Cytochrome b-c1 complex subunit 7 (LOC100527652) in Glycine max

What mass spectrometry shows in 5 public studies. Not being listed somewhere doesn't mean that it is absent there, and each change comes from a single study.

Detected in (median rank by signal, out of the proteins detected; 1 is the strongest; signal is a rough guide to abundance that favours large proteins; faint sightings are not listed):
alternative protein food	no. 610 of 4300 (1 study)
root	no. 1300 of 5500 (1 study)
leaf	no. 2100 of 4500 (2 studies, 400 to 3700)

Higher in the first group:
leaves of soybean plants (Glycine max); Tetranychus urticae infestation (21 days) vs not infested: 3.2x (n=3)